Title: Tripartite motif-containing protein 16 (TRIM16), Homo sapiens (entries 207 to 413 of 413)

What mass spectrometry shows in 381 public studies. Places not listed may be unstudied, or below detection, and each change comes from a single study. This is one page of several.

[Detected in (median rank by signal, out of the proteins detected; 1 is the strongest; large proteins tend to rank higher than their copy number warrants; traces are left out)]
* giant cell tumor of bone cells: #3600 of 7000 (1 study)
* NIH:OVCAR-3 cells: #3100 of 4900 (1 study)
* T-ALL cells: #3800 of 7500 (1 study)
* transplanted colon organoids: #3000 of 4700 (1 study)
* SK-OV-3 cells: #2900 of 4400 (2 studies, 2600 to 3200)
* tumor pericytes: #3300 of 5600 (1 study)
* myotubes: #3000 of 4800 (1 study)
* HFFF2 cells: #3600 of 6700 (1 study)
* DAOY cells: #3400 of 5900 (2 studies, 1900 to 4800)
* MFM223 and MDA-MB-231 cells: #3700 of 6900 (1 study)
* iPSC-derived endothelial cells: #3600 of 6700 (1 study)
* patient-derived tumoroids: #3600 of 6600 (1 study)
* bone marrow mesenchymal stromal cells: #3400 of 5800 (1 study)
* U2OS cells: #3800 of 7400 (7 studies, 3000 to 4700)
* 1321N1 cells: #4600 of 11000 (1 study)
* tonsil: #3200 of 5000 (1 study)
* LNCaP cells: #4300 of 8800 (1 study)
* metastatic pancreatic ductal adenocarcinoma tumor: #3800 of 7000 (1 study)
* MEL202 R625G-DEG cells: #4100 of 7900 (1 study)
* colorectal tumor: #4200 of 8000 (2 studies, 2900 to 5400)
* leukemic stem/progenitor cells: #4100 of 7800 (1 study)
* vertebra bone marrow: #3400 of 5400 (1 study)
* mammary xenograft tumor (Homo sapiens with Mus musculus): #4200 of 8100 (1 study)
* MIA PaCa-2 cells: #4100 of 7700 (2 studies, 3600 to 4600)
* osteoblasts: #4000 of 7100 (1 study)
* lung endothelial cells: #4400 of 8500 (1 study)
* HLE-B3 cells: #3200 of 4600 (1 study)
* RKO cells: #4100 of 7300 (1 study)
* BT-549 cells: #3700 of 5900 (2 studies, 2800 to 4600)
* EBC-1 cells: #4100 of 7100 (1 study)
* myocardium: #3800 of 6000 (1 study)
* KCNR cells: #4500 of 8700 (1 study)
* pancreatic cancer cells: #3900 of 6300 (1 study)
* pelvis bone marrow: #3600 of 5500 (1 study)
* cholangiocytes: #4300 of 7500 (1 study)
* T cells: #3600 of 5100 (1 study)
* T47D cells: #3800 of 5800 (2 studies, 3300 to 4400)
* SK-MEL-28 cells: #5300 of 11000 (1 study)
* kidney endothelial cells: #4700 of 8500 (1 study)
* adrenal gland: #4200 of 6900 (2 studies, 4000 to 4400)
* HT-29 cells: #4900 of 9100 (3 studies, 1600 to 4900)
* ARPE-19 cells: #4700 of 8300 (1 study)
* OV81.2 cells: #4400 of 7200 (1 study)
* N/TERT-1 keratinocytes: #4400 of 6900 (1 study)
* colon goblet cells: #4300 of 6800 (1 study)
* MRC-5 cells (Homo sapiens with Simian adenovirus Y25 with Severe acute respiratory syndrome coronavirus 2): #4100 of 5900 (1 study)
* KBM-7 cells: #4700 of 7500 (1 study)
* U-87 MG cells: #4800 of 7900 (2 studies, 4600 to 5000)
* HAP1 cells: #4700 of 7600 (1 study)
* SK-N-BE(2) cells: #4400 of 6800 (2 studies, 3600 to 5300)
* SK-MEL-147 cells: #4900 of 8000 (1 study)
* brain endothelial cells: #5100 of 8500 (1 study)
* HMC3 cells: #5000 of 8200 (1 study)
* HEK293 cells: #5800 of 11000 (1 study)
* LPS141 cells: #4600 of 6600 (1 study)
* cultured cancer cells: #5200 of 8300 (1 study)
* KM12 cells: #4700 of 6700 (1 study)
* embryoid bodies: #5400 of 9000 (1 study)
* SW620 cells: #4900 of 7200 (1 study)
* liver endothelial cells: #5300 of 8400 (1 study)
* SH-SY5Y cells: #5600 of 9400 (3 studies, 3300 to 5700)
* A375 cells: #5200 of 8000 (4 studies, 3700 to 5400)
* trophectoderm-like cells: #5500 of 8600 (1 study)
* embryonic stem cells: #5800 of 9000 (1 study)
* aortic endothelial cells: #5700 of 8600 (1 study)
* cerebral organoids: #5400 of 7800 (1 study)

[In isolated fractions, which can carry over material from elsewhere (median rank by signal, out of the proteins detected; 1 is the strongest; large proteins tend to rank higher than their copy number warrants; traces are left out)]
* MCF7 cells, extracellular vesicles: #310 of 2600 (1 study)
* NCI-H358 cells in decellularized lung scaffold, extracellular matrix extract (Homo sapiens with Rattus norvegicus): #360 of 3000 (1 study)
* fibroblasts, cytosol: #720 of 6100 (1 study)
* fibroblasts, cytosol (Homo sapiens with Murine respirovirus): #740 of 5900 (1 study)
* A549 cells, late endosomes (Homo sapiens with Influenza A virus): #1000 of 7200 (1 study)
* A549 cells, early endosomes (Homo sapiens with Influenza A virus): #1100 of 7400 (1 study)

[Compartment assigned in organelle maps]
* cytosol: U2OS cells, SGBS preadipocytes, HaCaT cells, CFBE41o- cells, A549 cells

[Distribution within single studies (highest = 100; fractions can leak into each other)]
* esophagus cancer cell lines 100, kidney cancer cell lines 81, central nervous system cancer cell lines 79, upper aerodigestive tract cancer cell lines 74, down to haematopoietic and lymphoid cancer cell lines 16
* PC-3 cells 100, RERF-LC-KJ cells 21
* MDA-MB-468 cells 100, HCC1937 cells 96, SUM185PE cells 72, MDA-MB-453 cells 72, down to HCC1599 cells 43
* foreskin fibroblasts 100, embryoid bodies 22, induced pluripotent stem cells 15
* HT-29 cells 100, induced pluripotent stem cells 10, RKO cells 7
* foreskin fibroblasts 100, embryoid bodies 43, embryonic stem cells 34
* foreskin fibroblasts 100, embryoid bodies 38, embryonic stem cells 35
* EOL-1 cells 100, MOLM-13 cells 34, OCI-AML5 cells 34, PL-21 cells 8, down to NB4 cells 1
* MHH-CALL-3 cells 100, RPMI-8402 cells 77, MOLT-3 cells 62, MOLT-4 cells 39, down to COG-LL-355h cells 4
* SU.86.86 cells 100
* RPE1 cells 100, U2OS cells 63, HCT116 cells 43, HEK293T cells 8
* HuH-1 cells 100, HLF cells 82, SNU-387 cells 78, SNU-182 cells 48, down to Hep3B cells 1
* MCF7 cells 100, NCI-H2030 cells 100, A431 cells 93, LPS141 cells 87, down to BLM cells 13
* Panc 10.05 cells 100, SW1990 cells 92, HPAC cells 28, AsPC-1 cells 5, down to PANC-1 cells 5
* HuH-1 cells 100, HLF cells 81, SNU-387 cells 77, SNU-182 cells 47, down to Hep3B cells 1
* GIN8 cells membranes 100, GIN28 cells membranes 76, astrocytes membranes 45

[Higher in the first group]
* human A375 melanoma cells; riboflavin-deficient vs 1 µM riboflavin medium, 96 h: 1.6× (n=5)
* human A375 melanoma cells; riboflavin-deficient vs 1 µM riboflavin medium, 144 h: 2.4× (n=5)
* human A549-ACE2 cells; SARS-CoV-2 infection (24 h) vs mock: 2.1× (n=4)
* human A673 Ewing sarcoma cells with doxycycline-inducible EWSR1-FLI1 shRNA; doxycycline-induced EWSR1-FLI1 knockdown vs untreated: 1.9× (n=3)
* adrenal gland tissue from children; adrenocortical tumour vs normal adrenal tissue: 1.5× (n=32)
* extracellular vesicles isolated from human amniotic fluid; term vs second trimester gestation: 2× (n=6)
* surgically resected breast tissue from patients with triple-negative breast cancer; triple-negative breast tumor vs matched adjacent non-tumor tissue: 1.7× (n=9)
* primary normal human bronchial epithelial cells (NHBE) grown in culture; DZNep vs vehicle, mock-infected: 1.6× (n=6)
* primary normal human bronchial epithelial cells (NHBE) grown in culture; SARS-CoV infection vs mock, both vehicle-treated: 1.5× (n=6)
* human Calu-3 cells; SARS-CoV-2 infection (24 h) vs mock: 2.1× (n=3)
* colon tissue from colorectal cancer patients; colorectal cancer tumor vs adjacent normal tissue: 2.3× (n=45)
* human colon cancer epithelial cells in culture; PCM554 vs control: 2.5× (n=3)
* differentiated epithelial cells of human colon organoids grown in vitro vs stem cells of human colon organoids grown in vitro; differentiated cells vs stem cells: 1.6× (n=3)
* cultured human cells; covalent PIN1 inhibitor CL74 vs DMSO: 2× (n=2)
* cultured human cells; FBL knockdown vs scrambled control, 48 h: 1.5× (n=3)
* cultured human cells; FBL knockdown vs scrambled control, 96 h: 1.6× (n=3)
* human Daoy medulloblastoma cells; LIN28B siRNA vs non-targeting control siRNA: 1.5× (n=3)
* pan-cytokeratin-positive keratinocytes laser-microdissected from FFPE skin biopsies of people; toxic epidermal necrolysis vs healthy skin: 2.2× (n=5)
* microdissected parenchymal regions of pancreas from pancreatic ductal adenocarcinoma patients; neoplastic parenchyma vs histologically healthy acinar parenchyma: 13× (n=9)
* human HCT116 colorectal cancer cells; CSC-enriched spheroids in serum-free 3D culture vs adherent parental cells in serum-containing medium: 4.6× (n=3)
* human HT-1080 fibrosarcoma cells; RSL3 vs vehicle (DMSO): 1.3× (n=3)
* human HT-1080 cells; PSTK knockout vs wild type: 9.8× (n=5)
* human HT-1080 cells; PSTK knockout vs wild type, both treated with BSO: 5.7× (n=5)
* human hTERT RPE-1 retinal pigment epithelial cells; ionizing radiation-induced senescence vs proliferating cells: 1.6× (n=4)
* proliferative early-passage human IMR90 lung fibroblasts; serum starvation (0.01% FBS, 1 day) vs complete medium: 2.2× (n=3)
* human hiPSC-derived Ngn2-induced neurons vs human hiPSCs; Ngn2-induced neurons (18 days) vs hiPSCs: 42× (n=2)
* small extracellular vesicles from the supernatant of human iPSC-derived astrocytes; TNFα and IL-1β stimulation (14 days) vs unstimulated: 2.5× (n=5)
* human iPSC-derived cardiomyocytes; day 60 vs day 5 of maturation, cTnC D65A mutant: quantified only in D65A day 60 flat (n=3)
* human induced pluripotent stem cells differentiated into keratinocytes in culture; day 17 of differentiation vs day 0: quantified only in Day 17 (n=5)
* human JMSU1 bladder cancer cells; erdafitinib-resistant vs parental: 1.7× (n=3)
* human LNCaP cells grown in charcoal-stripped serum medium; 10 nM R1881 vs ethanol vehicle: 1.5× (n=3)
* human LNCaP cells; compound T (48 h) vs DMSO: 3.2× (n=3)
* laser-microdissected cells from FFPE lymph node tissue of a patient with composite lymphoma; classical Hodgkin lymphoma cells vs germinal centre B cells: quantified only in cHL (n=4, technical repeats)
* human MCF-7 breast cancer cells; FGF2 (24 h) vs control: 2.3× (n=3)
* human MCF-7 breast cancer cells; FGF4 (24 h) vs control: 2.6× (n=3)
* human MCF7 breast cancer cells; tamoxifen-resistant (TAMR) vs parental, both serum-starved and unstimulated: 2.1× (n=3)
* human MCF7 breast cancer cells; tamoxifen-resistant (TAMR) cells with 4-hydroxytamoxifen vs parental cells in normal medium: 2.1× (n=3)
* human MDA-MB-231 breast cancer cells; palbociclib (7 days) vs DMSO, in serum-containing medium: 2.2× (n=2)
* human MDA-MB-231 breast cancer cells; palbociclib (7 days) vs DMSO, serum-free medium for the last 24 h: 1.6× (n=3)
* human MDA-MB-231 triple-negative breast cancer cells; radioresistant vs parental (radiosensitive): 2.1× (n=3)
* primary human myotubes differentiated in culture from skeletal muscle myoblasts in serum-free medium; IGF1 supplementation vs none, day 3 of differentiation: 1.9× (n=4)
* primary human myotubes differentiated in culture from skeletal muscle myoblasts in serum-free medium; IGF1 supplementation vs none, day 5 of differentiation: 1.7× (n=4)
* primary human myotubes differentiated in culture from skeletal muscle myoblasts in serum-free medium; IGF1 supplementation vs none, day 7 of differentiation: 2.2× (n=4)
* primary human myotubes differentiated in culture from skeletal muscle myoblasts in serum-free medium; IGF1 supplementation vs none, day 8 of differentiation: 1.7× (n=4)
* primary human myotubes differentiated in culture from skeletal muscle myoblasts in serum-free medium; IGF1 supplementation vs none, day 10 of differentiation: 2.1× (n=4)
* human OMM2.5 uveal melanoma cells expressing Cas9 with a doxycycline-inducible CDS2 sgRNA; doxycycline-induced CDS2 knockout vs DMSO vehicle: 2.1× (n=3)
* human pancreatic ductal adenocarcinoma cells; sotorasib (3 days) vs DMSO: 1.5× (n=3)
* human pancreatic ductal adenocarcinoma cells; JWJ-01-306 (3 days) vs DMSO: 1.6× (n=3)
* human pancreatic ductal adenocarcinoma cells; JWJ-01-306 (5 days) vs DMSO: 2.2× (n=3)
* human pancreatic ductal adenocarcinoma cells; sotorasib plus JWJ-01-306 vs sotorasib alone (5 days): 1.6× (n=3)
* human PC3 cells; compound T (48 h) vs DMSO: 1.6× (n=3)
* human RD-ES Ewing sarcoma cells with doxycycline-inducible EWSR1-FLI1 shRNA; doxycycline-induced EWSR1-FLI1 knockdown vs untreated: 1.9× (n=3)
* human ReNcell neural stem cells differentiated into neurons; day 8 vs day 0 of neuronal induction, 2D culture: 1.9× (n=2)
* human ReNcell neural stem cells differentiated into neurons; day 18 vs day 0 of neuronal induction, 2D culture: 1.8× (n=2)
* human ReNcell neural stem cells differentiated into neurons; day 8 vs day 0 of neuronal induction, 3D culture: 2.1× (n=2)
* human ReNcell neural stem cells differentiated into neurons; day 18 vs day 0 of neuronal induction, 3D culture: 3× (n=2)
* in vitro differentiated human SGBS adipocytes; 10 µM TBBPA vs DMSO (8 days): 1.9× (n=4)
* in vitro differentiated human SGBS adipocytes; 10 µM TCBPA vs DMSO (8 days): 1.5× (n=4)
* human SH-SY5Y neuroblastoma cells; differentiated vs undifferentiated, wild type: 2.2× (n=3)
* human SH-SY5Y neuroblastoma cells; heterozygous USP7 knockout vs wild type, undifferentiated: 14× (n=3)
* human SH-SY5Y neuroblastoma cells; heterozygous USP7 knockout vs wild type, differentiated: 2.3× (n=3)
* human SH-SY5Y neuroblastoma cells; FT671 vs DMSO, undifferentiated: 5.8× (n=3)
* human SW1222 colorectal cancer cells; hypoxia vs normoxia, both at pH 6.4: 2.7× (n=3)
* human SW1222 colorectal cancer cells; acidic pH 6.4 vs pH 7.4, both in hypoxia: 3× (n=3)
* PMA-differentiated human THP-1 macrophages; MVA infection with cytosine arabinoside (12 h) vs mock-infected (12 h): 1.4× (n=2)
* human U2OS cells; EL133 vs DMSO: 1.9× (n=4)
* human U2OS cells; Bardoxolone vs DMSO: 1.9× (n=4)
* human U937 promonocytic cells; DON plus prostratin vs untreated: 1.4× (n=3)

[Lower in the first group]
* human 22Rv1 prostate cancer cells vs human RWPE-1 benign prostate epithelial cells; 22Rv1 prostate cancer cells vs benign RWPE-1 cells, both in MEM: 2.9× (n=3)
* human BT-549 breast cancer cells vs human MCF-10A breast epithelial cells; BT-549 triple-negative breast cancer cells vs non-tumorigenic MCF-10A cells: 1.8× (n=9)
* human clear cell renal cell carcinoma (ccRCC) cell line cells; STBD1 siRNA knockdown vs control siRNA: 1.6× (n=3)
* human CHLA-25 Ewing sarcoma cells with doxycycline-inducible EWSR1-ERG shRNA; doxycycline-induced EWSR1-ERG knockdown vs untreated: 1.6× (n=3)
* CT5-3hTERT cancer-associated fibroblast spheroids; everolimus vs DMSO: 2.5× (n=3)
* CT5-3hTERT cancer-associated fibroblast spheroids; omipalisib vs DMSO: 2.9× (n=3)
* cultured human cells (FamB set); Torin vs DMSO: 1.4× (n=4)
* esophageal biopsies from humans; Barrett's esophagus vs normal esophagus: 5.3× (n=5)
* secretome of human fallopian tube secretory epithelial cells expanded in culture from tubal tissue; 5 µM clomiphene citrate (24 h) vs untreated: 5.7× (n=3)
* patient-derived GNS166 glioma stem cells cultured as adherent neural stem cell cultures; 5 µM FRB56 vs untreated: 1.9× (n=4)
* human HT-1080 cells; NCGC-6782 (1 µM, 24 h) vs DMSO: 3.4× (n=4)
* human induced pluripotent stem cells 201B7 vs human dermal fibroblasts HDF1388 in culture; iPSC 201B7 vs parental dermal fibroblasts: quantified only in Fibroblasts (n=3)
* human LNCaP prostate cancer cells vs human RWPE-1 benign prostate epithelial cells; LNCaP prostate cancer cells vs benign RWPE-1 cells, both in MEM: 3.2× (n=3)
* human MCF-7 breast cancer cells FACS-sorted from 3D spheroids; co-culture with neural progenitor cells vs spheroids alone: 2.5× (n=4)
* human MCF7 breast cancer cells; STARD7 shRNA knockdown vs control shRNA: 1.7× (n=3)
* serum-free culture medium of human MDA-MB-231 breast cancer cells; palbociclib (7 days) vs DMSO: 1.5× (n=3)
* human MDA-MB-231 breast cancer cells; Melbourne Medium vs conventional DMEM, both in 2D culture: 1.6× (n=4)
* extracellular vesicles secreted by human MOLM-14 acute myeloid leukemia cells; 100 nM crenolanib vs DMSO control: 1.3× (n=3)
* human NCI-H1944 lung adenocarcinoma cells; IFN-γ (48 h) vs no IFN-γ, both with negative control siRNA: 1.4× (n=3)
* human NCI-H1944 lung adenocarcinoma cells; IFN-γ (48 h) vs no IFN-γ, both with PTP4A1 siRNA: 1.5× (n=3)
* human PaTu-8902 pancreatic cancer cells; 5 uM brequinar (24 h) vs DMSO: 1.4× (n=3)
* human PaTu-8902 pancreatic cancer cells; 5 uM brequinar (7 days) vs DMSO: 1.3× (n=3)
* human PaTu-8988T pancreatic cancer cells; 5 uM brequinar (24 h) vs DMSO: 1.5× (n=3)
* human PC3 prostate cancer cells vs human RWPE-1 benign prostate epithelial cells; PC3 prostate cancer cells vs benign RWPE-1 cells, both in MEM: 2.3× (n=3)
* human RWPE-1 benign prostate epithelial cells; KSFM vs MEM culture medium in RWPE-1 cells: 2.2× (n=3)
* in vitro differentiated human SGBS adipocytes; rosiglitazone vs DMSO (8 days): 1.5× (n=3)
* human SW620 colorectal adenocarcinoma cells vs human SW480 colorectal adenocarcinoma cells; SW620 vs SW480 cells: 2.4× (n=3)
* human naive pluripotent stem cells differentiated in 2D culture toward trophectoderm; 2% DMSO vs N2B27 medium without DMSO: 1.7×
* human U251 glioblastoma cells under continuous temozolomide treatment; temozolomide for 6 days vs untreated: 1.9× (n=5)

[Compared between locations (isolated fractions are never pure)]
* conditioned medium of human DiFi colorectal cancer cells; supermeres vs extracellular vesicle pellet, 3D culture: quantified only in EV pellet 3D (n=3)
* Homo sapiens; fibroblasts vs iPSCs: 4.8× higher (n=3)
* Homo sapiens; foreskin fibroblasts vs H9 embryonic stem cells: 2.9× higher (n=3)
* Homo sapiens; foreskin fibroblasts vs HS980 embryonic stem cells: 2.9× higher (n=3)
* Homo sapiens; immortalized HCMEC/D3 cells vs primary HBMVEC: 1.7× lower (n=3)
* Homo sapiens; HepG2 cells vs PH5CH hepatocytes: 11× lower (n=3)
* Homo sapiens; HT-29 cells vs iPSCs: 9.7× higher (n=3)
* Homo sapiens; KURAMOCHI vs CAOV3 cells: 2.3× lower (n=6)
* Homo sapiens; fibroblast-like synoviocytes vs mesenchymal stromal cells: 5× lower (n=5)

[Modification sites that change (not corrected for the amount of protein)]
* S24 phosphorylation (O95361): human OE19 oesophageal adenocarcinoma cells; lapatinib (24 h) vs DMSO: 3.2× lower (n=3)
* S24 phosphorylation (O95361): human OVCAR5 ovarian cancer cells; cisplatin for 24 h vs untreated, V5-CT45 cells: 1.7× higher (n=4)
* S29 phosphorylation (O95361): human RPE1 epithelial cells; DYRK1B-SFB overexpression (doxycycline, 36 h) vs DYRK1B control line: 1.4× lower (n=2)
* S34 phosphorylation (O95361): human OVCAR5 ovarian cancer cells; cisplatin for 24 h vs untreated, V5 control cells: quantified only in V5 cisplatin 24h (n=4)
* S38 phosphorylation (O95361): human NCI-H358 lung cancer cells; MRTX1257 (72 h) vs DMSO: 1.7× higher (n=4)
* S60 phosphorylation (O95361): human A549-ACE2 cells; SARS-CoV-2 infection (24 h) vs mock: 2.4× higher (n=3)
* S60 phosphorylation (O95361): human MCF7 breast cancer cells; tamoxifen-resistant (TAMR) vs parental, both serum-starved and unstimulated: 3.2× higher (n=3)
* S60 phosphorylation (O95361): human OVCAR5 ovarian cancer cells; cisplatin for 24 h vs untreated, V5 control cells: 2.7× higher (n=4)
* S60 phosphorylation (O95361): human OVCAR5 ovarian cancer cells; cisplatin for 24 h vs untreated, V5-CT45 cells: 2.2× higher (n=4)
* S60 phosphorylation (O95361): human retinal pigment epithelial cells; okadaic acid vs untreated: 1.3× lower (n=3)
* S60 phosphorylation (O95361): differentiated human SGBS adipocytes at day 12; 2 µM rosiglitazone vs solvent control: 1.7× higher (n=4)
* T55 phosphorylation (O95361): differentiated human SGBS adipocytes at day 12; 2 µM rosiglitazone vs solvent control: 2.4× lower (n=4)